Title: Bacteroides thetaiotaomicron BT_1579, DUF4468 domain-containing protein

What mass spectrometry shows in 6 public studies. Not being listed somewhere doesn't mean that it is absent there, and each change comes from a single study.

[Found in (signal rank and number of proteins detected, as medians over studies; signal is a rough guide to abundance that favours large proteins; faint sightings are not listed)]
cultured cells (Bacteroides thetaiotaomicron with Agathobacter rectalis) [rank 140 of 2000 (1 study)]
cultured cells [rank 300 of 1900 (4 studies, 140 to 520)]

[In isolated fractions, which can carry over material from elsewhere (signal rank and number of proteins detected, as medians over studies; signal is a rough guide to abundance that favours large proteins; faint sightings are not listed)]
cultured cells, outer membrane vesicles [rank 55 of 760 (1 study)]
cultured cells, membranes [rank 590 of 3200 (1 study)]

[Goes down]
egg-white protein vs glucose as sole carbon source — Bacteroides thetaiotaomicron VPI-5482 cultures in minimal medium — 1.5× (n=3)
mucin vs glucose as sole carbon source — Bacteroides thetaiotaomicron VPI-5482 cultures in minimal medium — 1.6× (n=3)
soy protein vs glucose as sole carbon source — Bacteroides thetaiotaomicron VPI-5482 cultures in minimal medium — 1.7× (n=3)